## Neurospora crassa Mitochondrial DNA replication protein YHM2 (NCU01689)

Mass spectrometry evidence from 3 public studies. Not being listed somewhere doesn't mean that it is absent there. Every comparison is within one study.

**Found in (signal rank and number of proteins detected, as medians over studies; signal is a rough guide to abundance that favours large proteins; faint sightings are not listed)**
cultured cells | no. 580 of 3200 (2 studies, 360 to 810)
mycelium | no. 710 of 3600 (1 study)
conidia | no. 1100 of 3600 (1 study)